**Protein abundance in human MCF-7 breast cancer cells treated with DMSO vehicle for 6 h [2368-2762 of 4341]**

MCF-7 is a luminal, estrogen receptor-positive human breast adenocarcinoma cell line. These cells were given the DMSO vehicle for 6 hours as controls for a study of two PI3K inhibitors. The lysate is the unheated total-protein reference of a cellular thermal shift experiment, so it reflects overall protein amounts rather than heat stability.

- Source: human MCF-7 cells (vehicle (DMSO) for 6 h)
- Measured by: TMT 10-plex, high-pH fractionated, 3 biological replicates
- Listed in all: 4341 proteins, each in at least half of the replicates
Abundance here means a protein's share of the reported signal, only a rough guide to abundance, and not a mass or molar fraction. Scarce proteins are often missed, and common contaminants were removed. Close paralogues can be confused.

2368. Torsin-1A (TOR1A) [65 ppm]
2369. Oxaloacetate tautomerase FAHD2A, mitochondrial (FAHD2A) [64 ppm]
2370. Serine/threonine-protein phosphatase 2A 56 kDa regulatory subunit epsilon isoform (PPP2R5E) [64 ppm]
2371. Bromodomain-containing protein 8 (BRD8) [64 ppm]
2372. Histone deacetylase 2 (HDAC2) [64 ppm]
2373. Translation machinery-associated protein 7 (TMA7) [64 ppm]
2374. Dipeptidyl peptidase 2 (DPP7) [64 ppm]
2375. TBC1 domain family member 5 (TBC1D5) [64 ppm]
2376. 4'-phosphopantetheine phosphatase (PANK4) [64 ppm]
2377. Poly(A) polymerase alpha (PAPOLA) [64 ppm]
2378. Large ribosomal subunit protein mL41 (MRPL41) [64 ppm]
2379. Zinc finger FYVE domain-containing protein 16 (ZFYVE16) [64 ppm]
2380. Grainyhead-like protein 2 homolog (GRHL2) [64 ppm]
2381. BRCA2-interacting transcriptional repressor EMSY (EMSY) [64 ppm]
2382. Nicastrin (NCSTN) [64 ppm]
2383. U6 snRNA-associated Sm-like protein LSm8 (LSM8) [64 ppm]
2384. Adenylyl cyclase-associated protein 2 (CAP2) [64 ppm]
2385. Glycolipid transfer protein (GLTP) [64 ppm]
2386. Core-binding factor subunit beta (CBFB) [64 ppm]
2387. Protein NDRG3 (NDRG3) [64 ppm]
2388. Mitogen-activated protein kinase 1 (MAPK1) [64 ppm]
2389. Cationic amino acid transporter 2 (SLC7A2) [63 ppm]
2390. Protein TANC2 (TANC2) [63 ppm]
2391. Spermatogenesis-defective protein 39 homolog (VIPAS39) [63 ppm]
2392. Uroporphyrinogen decarboxylase (UROD) [63 ppm]
2393. Serine/threonine-protein phosphatase 2A 56 kDa regulatory subunit delta isoform (PPP2R5D) [63 ppm]
2394. Cyclin-dependent kinase 5 (CDK5) [63 ppm]
2395. Serine/threonine-protein phosphatase 4 regulatory subunit 1 (PPP4R1) [63 ppm]
2396. Methylmalonyl-CoA mutase, mitochondrial (MMUT) [63 ppm]
2397. 3-ketoacyl-CoA thiolase, peroxisomal (ACAA1) [63 ppm]
2398. Leucine carboxyl methyltransferase 1 (LCMT1) [63 ppm]
2399. Ferrochelatase, mitochondrial (FECH) [63 ppm]
2400. Protein phosphatase 1A (PPM1A) [63 ppm]
2401. Secretory carrier-associated membrane protein 3 (SCAMP3) [63 ppm]
2402. ELKS/Rab6-interacting/CAST family member 1 (ERC1) [63 ppm]
2403. Small ribosomal subunit protein uS17m (MRPS17) [63 ppm]
2404. RNA-binding protein with multiple splicing (RBPMS) [63 ppm]
2405. Replication protein A 14 kDa subunit (RPA3) [63 ppm]
2406. Zinc finger MYM-type protein 2 (ZMYM2) [62 ppm]
2407. Immunoglobulin-binding protein 1 (IGBP1) [62 ppm]
2408. WD repeat-containing protein 70 (WDR70) [62 ppm]
2409. Septin-5 (SEPTIN5) [62 ppm]
2410. Astrocytic phosphoprotein PEA-15 (PEA15) [62 ppm]
2411. YTH domain-containing family protein 2 (YTHDF2) [62 ppm]
2412. Neural cell adhesion molecule 2 (NCAM2) [62 ppm]
2413. NADH dehydrogenase [ubiquinone] 1 alpha subcomplex subunit 5 (NDUFA5) [62 ppm]
2414. Fermitin family homolog 2 (FERMT2) [62 ppm]
2415. Beta-glucuronidase (GUSB) [62 ppm]
2416. General transcription factor 3C polypeptide 2 (GTF3C2) [62 ppm]
2417. Medium-chain acyl-CoA ligase ACSF2, mitochondrial (ACSF2) [62 ppm]
2418. Genetic suppressor element 1 (GSE1) [62 ppm]
2419. GRIP and coiled-coil domain-containing protein 1 (GCC1) [62 ppm]
2420. Ras-related protein Rap-2b (RAP2B) [62 ppm]
2421. Mannose-6-phosphate isomerase (MPI) [62 ppm]
2422. Nucleolar protein 6 (NOL6) [62 ppm]
2423. Solute carrier family 2, facilitated glucose transporter member 1 (SLC2A1) [62 ppm]
2424. Ubiquitin conjugation factor E4 B (UBE4B) [62 ppm]
2425. Protein Hook homolog 2 (HOOK2) [61 ppm]
2426. CDKN2AIP N-terminal-like protein (CDKN2AIPNL) [61 ppm]
2427. PRKR-interacting protein 1 (PRKRIP1) [61 ppm]
2428. CDGSH iron-sulfur domain-containing protein 2 (CISD2) [61 ppm]
2429. BUB3-interacting and GLEBS motif-containing protein ZNF207 (ZNF207) [61 ppm]
2430. Metal transporter CNNM4 (CNNM4) [61 ppm]
2431. Cordon-bleu protein-like 1 (COBLL1) [61 ppm]
2432. Small ribosomal subunit protein mS26 (MRPS26) [61 ppm]
2433. Cytokine-like nuclear factor N-PAC (GLYR1) [61 ppm]
2434. Bifunctional 3'-phosphoadenosine 5'-phosphosulfate synthase 1 (PAPSS1) [61 ppm]
2435. Mitochondrial intermediate peptidase (MIPEP) [61 ppm]
2436. Conserved oligomeric Golgi complex subunit 8 (COG8) [61 ppm]
2437. Glutamate--cysteine ligase regulatory subunit (GCLM) [61 ppm]
2438. Ubiquitin carboxyl-terminal hydrolase 39 (USP39) [61 ppm]
2439. Protein FAM114A2 (FAM114A2) [61 ppm]
2440. Pseudouridylate synthase 1 homolog (PUS1) [61 ppm]
2441. Peripheral plasma membrane protein CASK (CASK) [61 ppm]
2442. Succinyl-CoA:3-ketoacid coenzyme A transferase 1, mitochondrial (OXCT1) [61 ppm]
2443. Cytosolic Fe-S cluster assembly factor NUBP2 (NUBP2) [61 ppm]
2444. Lysosomal alpha-mannosidase (MAN2B1) [61 ppm]
2445. Cytochrome b5 type B (CYB5B) [61 ppm]
2446. Kynurenine--oxoglutarate transaminase 3 (KYAT3) [61 ppm]
2447. Rho-related GTP-binding protein RhoG (RHOG) [61 ppm]
2448. RING-type E3 ubiquitin-protein ligase PPIL2 (PPIL2) [61 ppm]
2449. Protein ERGIC-53 (LMAN1) [60 ppm]
2450. Mitotic deacetylase-associated SANT domain protein (MIDEAS) [60 ppm]
2451. PITH domain-containing protein 1 (PITHD1) [60 ppm]
2452. Neurobeachin-like protein 2 (NBEAL2) [60 ppm]
2453. Transcriptional regulator ATRX (ATRX) [60 ppm]
2454. WD repeat-containing protein 43 (WDR43) [60 ppm]
2455. Basal cell adhesion molecule (BCAM) [60 ppm]
2456. Histidine--tRNA ligase, mitochondrial (HARS2) [60 ppm]
2457. Influenza virus NS1A-binding protein (IVNS1ABP) [60 ppm]
2458. Ubiquinone biosynthesis protein COQ9, mitochondrial (COQ9) [60 ppm]
2459. Developmentally-regulated GTP-binding protein 2 (DRG2) [60 ppm]
2460. DNA-directed RNA polymerases I and III subunit RPAC1 (POLR1C) [60 ppm]
2461. Nonsense-mediated mRNA decay factor SMG8 (SMG8) [60 ppm]
2462. Small ribosomal subunit protein bS1m (MRPS28) [60 ppm]
2463. Chaperone Ric-8A (RIC8A) [60 ppm]
2464. SWI/SNF-related matrix-associated actin-dependent regulator of chromatin subfamily D member 2 (SMARCD2) [59 ppm]
2465. Iron-responsive element-binding protein 2 (IREB2) [59 ppm]
2466. Nucleolar GTP-binding protein 2 (GNL2) [59 ppm]
2467. Melanoregulin (MREG) [59 ppm]
2468. Proline-rich protein PRCC (PRCC) [59 ppm]
2469. Protein bicaudal D homolog 2 (BICD2) [59 ppm]
2470. 5'-deoxynucleotidase HDDC2 (HDDC2) [59 ppm]
2471. Interferon regulatory factor 9 (IRF9) [59 ppm]
2472. Chromatin target of PRMT1 protein (CHTOP) [59 ppm]
2473. Malonate--CoA ligase ACSF3, mitochondrial (ACSF3) [59 ppm]
2474. AP2-associated protein kinase 1 (AAK1) [59 ppm]
2475. NADH dehydrogenase [ubiquinone] 1 alpha subcomplex subunit 7 (NDUFA7) [59 ppm]
2476. Ubiquitin-like-conjugating enzyme ATG3 (ATG3) [59 ppm]
2477. Coiled-coil-helix-coiled-coil-helix domain-containing protein 2 (CHCHD2) [59 ppm]
2478. Microtubule-associated protein RP/EB family member 3 (MAPRE3) [59 ppm]
2479. Survival motor neuron protein (SMN1) [59 ppm]
2480. BRISC and BRCA1-A complex member 1 (BABAM1) [59 ppm]
2481. Gem-associated protein 4 (GEMIN4) [59 ppm]
2482. Nucleolar protein 3 (NOL3) [59 ppm]
2483. Ras-related protein Rab-9A (RAB9A) [59 ppm]
2484. COP9 signalosome complex subunit 7b (COPS7B) [59 ppm]
2485. Very-long-chain enoyl-CoA reductase (TECR) [59 ppm]
2486. Splicing factor 3A subunit 2 (SF3A2) [59 ppm]
2487. Histone-lysine N-methyltransferase EHMT2 (EHMT2) [59 ppm]
2488. SR-related and CTD-associated factor 8 (SCAF8) [59 ppm]
2489. Rho GTPase-activating protein 17 (ARHGAP17) [58 ppm]
2490. Protein phosphatase 1B (PPM1B) [58 ppm]
2491. Endonuclease G, mitochondrial (ENDOG) [58 ppm]
2492. Carnitine O-palmitoyltransferase 1, liver isoform (CPT1A) [58 ppm]
2493. Protein Njmu-R1 (C17orf75) [58 ppm]
2494. Lysine-specific demethylase 9 (RSBN1) [58 ppm]
2495. Deoxyribonuclease-2-alpha (DNASE2) [58 ppm]
2496. 7SK snRNA methylphosphate capping enzyme (MEPCE) [58 ppm]
2497. Peroxisomal acyl-coenzyme A oxidase 1 (ACOX1) [58 ppm]
2498. Adenylosuccinate lyase (ADSL) [58 ppm]
2499. Dual specificity mitogen-activated protein kinase kinase 1 (MAP2K1) [58 ppm]
2500. Transcription initiation factor IIE subunit beta (GTF2E2) [58 ppm]
2501. Inositol-3-phosphate synthase 1 (ISYNA1) [58 ppm]
2502. Queuine tRNA-ribosyltransferase accessory subunit 2 (QTRT2) [58 ppm]
2503. Symplekin (SYMPK) [58 ppm]
2504. Cytotoxic granule associated RNA binding protein TIA1 (TIA1) [58 ppm]
2505. Cofilin-2 (CFL2) [57 ppm]
2506. Serine/threonine-protein kinase tousled-like 2 (TLK2) [57 ppm]
2507. Arf-GAP with coiled-coil, ANK repeat and PH domain-containing protein 2 (ACAP2) [57 ppm]
2508. Mini-chromosome maintenance complex-binding protein (MCMBP) [57 ppm]
2509. Mitotic interactor and substrate of PLK1 (MISP) [57 ppm]
2510. DNA-directed RNA polymerase I subunit RPA34 (POLR1G) [57 ppm]
2511. DNA-directed RNA polymerase I subunit RPA49 (POLR1E) [57 ppm]
2512. Mannosyl-oligosaccharide glucosidase (MOGS) [57 ppm]
2513. CCR4-NOT transcription complex subunit 2 (CNOT2) [57 ppm]
2514. Cytochrome c oxidase assembly protein COX14 (COX14) [57 ppm]
2515. Peroxiredoxin-like 2A (PRXL2A) [57 ppm]
2516. Beta-2-microglobulin (B2M) [57 ppm]
2517. WD repeat-containing protein 75 (WDR75) [57 ppm]
2518. Stromal membrane-associated protein 1 (SMAP1) [57 ppm]
2519. Pyrroline-5-carboxylate reductase 2 (PYCR2) [57 ppm]
2520. Protein MEMO1 (MEMO1) [57 ppm]
2521. RNA 3'-terminal phosphate cyclase (RTCA) [57 ppm]
2522. Glucosamine 6-phosphate N-acetyltransferase (GNPNAT1) [57 ppm]
2523. Proteasome assembly chaperone 1 (PSMG1) [57 ppm]
2524. Ubiquitin carboxyl-terminal hydrolase 47 (USP47) [57 ppm]
2525. E3 ubiquitin-protein ligase HECTD1 (HECTD1) [57 ppm]
2526. DNA-directed RNA polymerases I, II, and III subunit RPABC1 (POLR2E) [57 ppm]
2527. Exportin-4 (XPO4) [57 ppm]
2528. Multidrug resistance-associated protein 1 (ABCC1) [57 ppm]
2529. Protein mono-ADP-ribosyltransferase PARP9 (PARP9) [57 ppm]
2530. Origin recognition complex subunit 2 (ORC2) [57 ppm]
2531. Protein Mis18-alpha (MIS18A) [56 ppm]
2532. ATP-binding cassette sub-family D member 3 (ABCD3) [56 ppm]
2533. Nuclear receptor 2C2-associated protein (NR2C2AP) [56 ppm]
2534. ADP-ribosylation factor-like protein 2 (ARL2) [56 ppm]
2535. Beta-2-syntrophin (SNTB2) [56 ppm]
2536. Sorting and assembly machinery component 50 homolog (SAMM50) [56 ppm]
2537. Kunitz-type protease inhibitor 1 (SPINT1) [56 ppm]
2538. Cilia- and flagella-associated protein 298 (CFAP298) [56 ppm]
2539. DnaJ homolog subfamily C member 2 (DNAJC2) [56 ppm]
2540. Serine/threonine-protein kinase TBK1 (TBK1) [56 ppm]
2541. Chloride intracellular channel protein 3 (CLIC3) [56 ppm]
2542. Microfibrillar-associated protein 1 (MFAP1) [56 ppm]
2543. Activating signal cointegrator 1 complex subunit 3 (ASCC3) [56 ppm]
2544. LanC-like protein 2 (LANCL2) [56 ppm]
2545. E3 ubiquitin-protein ligase TRIM56 (TRIM56) [56 ppm]
2546. DBIRD complex subunit ZNF326 (ZNF326) [56 ppm]
2547. Pterin-4-alpha-carbinolamine dehydratase 2 (PCBD2) [56 ppm]
2548. Interferon-inducible double-stranded RNA-dependent protein kinase activator A (PRKRA) [56 ppm]
2549. ATP synthase F(0) complex subunit e, mitochondrial (ATP5ME) [56 ppm]
2550. RNA-binding protein 47 (RBM47) [56 ppm]
2551. Ubiquilin-4 (UBQLN4) [55 ppm]
2552. Large ribosomal subunit protein bL17m (MRPL17) [55 ppm]
2553. Phosphoglucomutase-1 (PGM1) [55 ppm]
2554. Ribosomal protein uL30-like (RPL7L1) [55 ppm]
2555. Lariat debranching enzyme (DBR1) [55 ppm]
2556. N-alpha-acetyltransferase 25, NatB auxiliary subunit (NAA25) [55 ppm]
2557. DNA polymerase alpha subunit B (POLA2) [55 ppm]
2558. Beta-catenin-like protein 1 (CTNNBL1) [55 ppm]
2559. Protein ZNRD2 (ZNRD2) [55 ppm]
2560. Peptidyl-prolyl cis-trans isomerase-like 3 (PPIL3) [55 ppm]
2561. Phosphatidylinositol 3,4,5-trisphosphate-dependent Rac exchanger 1 protein (PREX1) [55 ppm]
2562. Protein BRICK1 (BRK1) [55 ppm]
2563. HEAT repeat-containing protein 1 (HEATR1) [55 ppm]
2564. Large ribosomal subunit protein uL13m (MRPL13) [55 ppm]
2565. Retinoblastoma-associated protein (RB1) [55 ppm]
2566. Conserved oligomeric Golgi complex subunit 3 (COG3) [55 ppm]
2567. Lipoma-preferred partner (LPP) [55 ppm]
2568. 5-formyltetrahydrofolate cyclo-ligase (MTHFS) [54 ppm]
2569. TSC22 domain family protein 4 (TSC22D4) [54 ppm]
2570. ATPase family gene 2 protein homolog A (AFG2A) [54 ppm]
2571. CD81 antigen (CD81) [54 ppm]
2572. Mitochondrial glutamate carrier 1 (SLC25A22) [54 ppm]
2573. NAD-dependent protein deacetylase sirtuin-1 (SIRT1) [54 ppm]
2574. Glutathione S-transferase LANCL1 (LANCL1) [54 ppm]
2575. Mitotic spindle assembly checkpoint protein MAD2A (MAD2L1) [54 ppm]
2576. RNA-binding protein 3 (RBM3) [54 ppm]
2577. NADH dehydrogenase [ubiquinone] 1 beta subcomplex subunit 11, mitochondrial (NDUFB11) [54 ppm]
2578. Methionine-R-sulfoxide reductase B2, mitochondrial (MSRB2) [54 ppm]
2579. Acyl-CoA-binding domain-containing protein 7 (ACBD7) [54 ppm]
2580. Brefeldin A-inhibited guanine nucleotide-exchange protein 3 (ARFGEF3) [54 ppm]
2581. Ataxin-3 (ATXN3) [54 ppm]
2582. Survival of motor neuron-related-splicing factor 30 (SMNDC1) [54 ppm]
2583. PCNA-associated factor (PCLAF) [54 ppm]
2584. TRIO and F-actin-binding protein (TRIOBP) [54 ppm]
2585. CGG triplet repeat-binding protein 1 (CGGBP1) [54 ppm]
2586. CCR4-NOT transcription complex subunit 9 (CNOT9) [54 ppm]
2587. Glycogen debranching enzyme (AGL) [54 ppm]
2588. FAD synthase (FLAD1) [54 ppm]
2589. Translation initiation factor eIF2B subunit epsilon (EIF2B5) [53 ppm]
2590. Ragulator complex protein LAMTOR3 (LAMTOR3) [53 ppm]
2591. Negative elongation factor A (NELFA) [53 ppm]
2592. Protein BUD31 homolog (BUD31) [53 ppm]
2593. Immunoglobulin superfamily member 3 (IGSF3) [53 ppm]
2594. Ubiquitin thioesterase otulin (OTULIN) [53 ppm]
2595. Reticulon-4 (RTN4) [53 ppm]
2596. NEDD8-activating enzyme E1 catalytic subunit (UBA3) [53 ppm]
2597. Complex I assembly factor TIMMDC1, mitochondrial (TIMMDC1) [53 ppm]
2598. Microtubule-associated protein tau (MAPT) [53 ppm]
2599. AT-rich interactive domain-containing protein 4B (ARID4B) [53 ppm]
2600. Plexin-B2 (PLXNB2) [53 ppm]
2601. Serine/Arginine-related protein 53 (RSRC1) [53 ppm]
2602. Transcription intermediary factor 1-alpha (TRIM24) [53 ppm]
2603. 3-hydroxyisobutyryl-CoA hydrolase, mitochondrial (HIBCH) [53 ppm]
2604. Protein phosphatase 1D (PPM1D) [53 ppm]
2605. A-kinase anchor protein 8-like (AKAP8L) [53 ppm]
2606. Ras-related protein Rab-5A (RAB5A) [53 ppm]
2607. Sodium- and chloride-dependent neutral and basic amino acid transporter B(0+) (SLC6A14) [52 ppm]
2608. Ragulator complex protein LAMTOR2 (LAMTOR2) [52 ppm]
2609. Serine/threonine-protein kinase WNK1 (WNK1) [52 ppm]
2610. Iron-sulfur cluster assembly 2 homolog, mitochondrial (ISCA2) [52 ppm]
2611. ADP-ribosylation factor-binding protein GGA2 (GGA2) [52 ppm]
2612. Ubiquitin carboxyl-terminal hydrolase isozyme L3 (UCHL3) [52 ppm]
2613. Metaxin-2 (MTX2) [52 ppm]
2614. Stromal membrane-associated protein 2 (SMAP2) [52 ppm]
2615. Mediator of RNA polymerase II transcription subunit 8 (MED8) [52 ppm]
2616. CCAAT/enhancer-binding protein beta (CEBPB) [52 ppm]
2617. Dolichyl-diphosphooligosaccharide--protein glycosyltransferase subunit STT3B (STT3B) [52 ppm]
2618. Constitutive coactivator of PPAR-gamma-like protein 2 (FAM120C) [52 ppm]
2619. Probable RNA-binding protein EIF1AD (EIF1AD) [52 ppm]
2620. Wings apart-like protein homolog (WAPL) [52 ppm]
2621. Signal peptidase complex catalytic subunit SEC11A (SEC11A) [52 ppm]
2622. Melanoma inhibitory activity protein 2 (MIA2) [52 ppm]
2623. Protein numb homolog (NUMB) [52 ppm]
2624. NADH dehydrogenase [ubiquinone] 1 beta subcomplex subunit 4 (NDUFB4) [52 ppm]
2625. WAS protein family homolog 2 (WASH2P) [52 ppm]
2626. ER membrane protein complex subunit 2 (EMC2) [52 ppm]
2627. Sin3 histone deacetylase corepressor complex component SDS3 (SUDS3) [52 ppm]
2628. Cancer-related nucleoside-triphosphatase (NTPCR) [52 ppm]
2629. tRNA N(3)-cytidine methyltransferase METTL2B (METTL2B) [51 ppm]
2630. Protein C10 (C12orf57) [51 ppm]
2631. Periphilin-1 (PPHLN1) [51 ppm]
2632. AP-1 complex subunit sigma-1A (AP1S1) [51 ppm]
2633. AT-rich interactive domain-containing protein 2 (ARID2) [51 ppm]
2634. E3 ubiquitin-protein ligase RBBP6 (RBBP6) [51 ppm]
2635. Signal peptide peptidase-like 2A (SPPL2A) [51 ppm]
2636. Histone H2A type 2-B (H2AC21) [51 ppm]
2637. Transmembrane emp24 domain-containing protein 2 (TMED2) [51 ppm]
2638. Mitochondrial import receptor subunit TOM22 homolog (TOMM22) [51 ppm]
2639. Spliceosome-associated protein CWC15 homolog (CWC15) [51 ppm]
2640. Ganglioside GM2 activator (GM2A) [51 ppm]
2641. Tubulin gamma-1 chain (TUBG1) [51 ppm]
2642. Nuclear pore complex protein Nup85 (NUP85) [51 ppm]
2643. NADH dehydrogenase [ubiquinone] 1 beta subcomplex subunit 5, mitochondrial (NDUFB5) [51 ppm]
2644. Inositol monophosphatase 1 (IMPA1) [51 ppm]
2645. DNA ligase 3 (LIG3) [51 ppm]
2646. Ribosome quality control complex subunit TCF25 (TCF25) [51 ppm]
2647. Deoxyribose-phosphate aldolase (DERA) [51 ppm]
2648. Extended synaptotagmin-2 (ESYT2) [51 ppm]
2649. Thioredoxin reductase 2, mitochondrial (TXNRD2) [51 ppm]
2650. Dystonin (DST) [51 ppm]
2651. Zinc finger transcription factor Trps1 (TRPS1) [51 ppm]
2652. Protein MAK16 homolog (MAK16) [51 ppm]
2653. Tetratricopeptide repeat protein 39A (TTC39A) [51 ppm]
2654. Transcription factor JunB (JUNB) [51 ppm]
2655. Interferon regulatory factor 2-binding protein 2 (IRF2BP2) [50 ppm]
2656. Transmembrane emp24 domain-containing protein 4 (TMED4) [50 ppm]
2657. Large ribosomal subunit protein uL3m (MRPL3) [50 ppm]
2658. Histone deacetylase complex subunit SAP30 (SAP30) [50 ppm]
2659. NADH dehydrogenase [ubiquinone] iron-sulfur protein 7, mitochondrial (NDUFS7) [50 ppm]
2660. Arf-GAP with SH3 domain, ANK repeat and PH domain-containing protein 2 (ASAP2) [50 ppm]
2661. Peptidyl-prolyl cis-trans isomerase E (PPIE) [50 ppm]
2662. Insulin receptor substrate 1 (IRS1) [50 ppm]
2663. Signal recognition particle 19 kDa protein (SRP19) [50 ppm]
2664. Carboxyl-terminal PDZ ligand of neuronal nitric oxide synthase protein (NOS1AP) [50 ppm]
2665. Alanine--tRNA ligase, mitochondrial (AARS2) [50 ppm]
2666. N(6)-adenosine-methyltransferase catalytic subunit METTL3 (METTL3) [50 ppm]
2667. Serine beta-lactamase-like protein LACTB, mitochondrial (LACTB) [50 ppm]
2668. Polymerase delta-interacting protein 3 (POLDIP3) [50 ppm]
2669. Ubiquitin-conjugating enzyme E2 D3 (UBE2D3) [50 ppm]
2670. Protein phosphatase 1 regulatory subunit 37 (PPP1R37) [50 ppm]
2671. Histamine N-methyltransferase (HNMT) [50 ppm]
2672. Synaptojanin-2-binding protein (SYNJ2BP) [50 ppm]
2673. RAB7A-interacting MON1-CCZ1 complex subunit 1 (RIMOC1) [50 ppm]
2674. HIRA-interacting protein 3 (HIRIP3) [50 ppm]
2675. Endoribonuclease LACTB2 (LACTB2) [50 ppm]
2676. Ribonucleoside-diphosphate reductase subunit M2 B (RRM2B) [49 ppm]
2677. CLIP-associating protein 2 (CLASP2) [49 ppm]
2678. Uncharacterized protein KIAA2013 (KIAA2013) [49 ppm]
2679. Alpha-parvin (PARVA) [49 ppm]
2680. Small ribosomal subunit protein bS6m (MRPS6) [49 ppm]
2681. Transcriptional repressor p66-beta (GATAD2B) [49 ppm]
2682. Spartin (SPART) [49 ppm]
2683. Peflin (PEF1) [49 ppm]
2684. PHD finger protein 23 (PHF23) [49 ppm]
2685. UPF0598 protein C8orf82 (C8orf82) [49 ppm]
2686. NADH dehydrogenase [ubiquinone] iron-sulfur protein 8, mitochondrial (NDUFS8) [49 ppm]
2687. Acyl-coenzyme A thioesterase 9, mitochondrial (ACOT9) [49 ppm]
2688. Oxysterol-binding protein-related protein 9 (OSBPL9) [49 ppm]
2689. Phosphatidylcholine transfer protein (PCTP) [49 ppm]
2690. Golgin subfamily A member 5 (GOLGA5) [49 ppm]
2691. Isoaspartyl peptidase/L-asparaginase (ASRGL1) [49 ppm]
2692. Nucleolar protein 14 (NOP14) [49 ppm]
2693. M-phase phosphoprotein 6 (MPHOSPH6) [49 ppm]
2694. Integrator complex assembly factor BRAT1 (BRAT1) [49 ppm]
2695. KH domain-containing RNA-binding protein QKI (QKI) [49 ppm]
2696. Mortality factor 4-like protein 2 (MORF4L2) [49 ppm]
2697. Formin-binding protein 1 (FNBP1) [49 ppm]
2698. DnaJ homolog subfamily C member 13 (DNAJC13) [49 ppm]
2699. Vacuolar protein sorting-associated protein 18 homolog (VPS18) [49 ppm]
2700. MAGUK p55 subfamily member 7 (MPP7) [48 ppm]
2701. Nuclear cap-binding protein subunit 2 (NCBP2) [48 ppm]
2702. Ras-related GTP-binding protein C (RRAGC) [48 ppm]
2703. Caskin-2 (CASKIN2) [48 ppm]
2704. COMM domain-containing protein 10 (COMMD10) [48 ppm]
2705. Spliceosome-associated protein CWC27 homolog (CWC27) [48 ppm]
2706. Calcium/calmodulin-dependent protein kinase type II subunit beta (CAMK2B) [48 ppm]
2707. Rho-associated protein kinase 1 (ROCK1) [48 ppm]
2708. DNA replication complex GINS protein PSF3 (GINS3) [48 ppm]
2709. Chromosome alignment-maintaining phosphoprotein 1 (CHAMP1) [48 ppm]
2710. Persulfide dioxygenase ETHE1, mitochondrial (ETHE1) [48 ppm]
2711. Rho guanine nucleotide exchange factor 7 (ARHGEF7) [48 ppm]
2712. EARP and GARP complex-interacting protein 1 (EIPR1) [48 ppm]
2713. Mevalonate kinase (MVK) [48 ppm]
2714. STE20/SPS1-related proline-alanine-rich protein kinase (STK39) [48 ppm]
2715. Histone-lysine N-methyltransferase SETD7 (SETD7) [48 ppm]
2716. Erbin (ERBIN) [48 ppm]
2717. Very-long-chain (3R)-3-hydroxyacyl-CoA dehydratase 3 (HACD3) [48 ppm]
2718. Polyadenylate-binding protein-interacting protein 2 (PAIP2) [48 ppm]
2719. Structural maintenance of chromosomes flexible hinge domain-containing protein 1 (SMCHD1) [48 ppm]
2720. Enhancer of mRNA-decapping protein 3 (EDC3) [48 ppm]
2721. Nucleolar protein 16 (NOP16) [47 ppm]
2722. Phosphoserine phosphatase (PSPH) [47 ppm]
2723. Ribosome-releasing factor 2, mitochondrial (GFM2) [47 ppm]
2724. Ubiquilin-2 (UBQLN2) [47 ppm]
2725. Large ribosomal subunit protein bL28m (MRPL28) [47 ppm]
2726. Replication factor C subunit 5 (RFC5) [47 ppm]
2727. Amyloid beta precursor protein binding family B member 2 (APBB2) [47 ppm]
2728. THO complex subunit 1 (THOC1) [47 ppm]
2729. Programmed cell death protein 4 (PDCD4) [47 ppm]
2730. Complex I intermediate-associated protein 30, mitochondrial (NDUFAF1) [47 ppm]
2731. Large ribosomal subunit protein P1 (RPLP1) [47 ppm]
2732. Dystroglycan 1 (DAG1) [47 ppm]
2733. Alpha-ketoglutarate dehydrogenase component 4 (KGD4) [47 ppm]
2734. Poly(A) RNA polymerase, mitochondrial (MTPAP) [47 ppm]
2735. Guanylate kinase (GUK1) [47 ppm]
2736. Protein GOLM2 (GOLM2) [47 ppm]
2737. TOM1-like protein 2 (TOM1L2) [47 ppm]
2738. Vesicle-associated membrane protein 3 (VAMP3) [47 ppm]
2739. Immunoglobulin superfamily member 1 (IGSF1) [47 ppm]
2740. ATP-dependent DNA helicase DDX31 (DDX31) [47 ppm]
2741. Syntaxin-3 (STX3) [47 ppm]
2742. B-cell lymphoma/leukemia 10 (BCL10) [47 ppm]
2743. ER membrane protein complex subunit 1 (EMC1) [47 ppm]
2744. Lysophospholipase-like protein 1 (LYPLAL1) [47 ppm]
2745. ARF GTPase-activating protein GIT2 (GIT2) [46 ppm]
2746. E3 SUMO-protein ligase CBX4 (CBX4) [46 ppm]
2747. Intersectin-2 (ITSN2) [46 ppm]
2748. Sulfite oxidase, mitochondrial (SUOX) [46 ppm]
2749. Death-associated protein 1 (DAP) [46 ppm]
2750. NADH dehydrogenase [ubiquinone] 1 beta subcomplex subunit 7 (NDUFB7) [46 ppm]
2751. E3 ubiquitin-protein ligase RING1 (RING1) [46 ppm]
2752. Target of Myb1 membrane trafficking protein (TOM1) [46 ppm]
2753. BRCA2 and CDKN1A-interacting protein (BCCIP) [46 ppm]
2754. NADH dehydrogenase [ubiquinone] 1 alpha subcomplex subunit 8 (NDUFA8) [46 ppm]
2755. Carbonic anhydrase 12 (CA12) [46 ppm]
2756. Integrin beta-4 (ITGB4) [46 ppm]
2757. E3 ubiquitin-protein ligase UBR2 (UBR2) [46 ppm]
2758. Lipolysis-stimulated lipoprotein receptor (LSR) [46 ppm]
2759. DNA-directed RNA polymerase II subunit RPB7 (POLR2G) [46 ppm]
2760. Condensin complex subunit 1 (NCAPD2) [46 ppm]
2761. 28S rRNA (cytosine-C(5))-methyltransferase (NSUN5) [46 ppm]
2762. Protein SAAL1 (SAAL1) [46 ppm]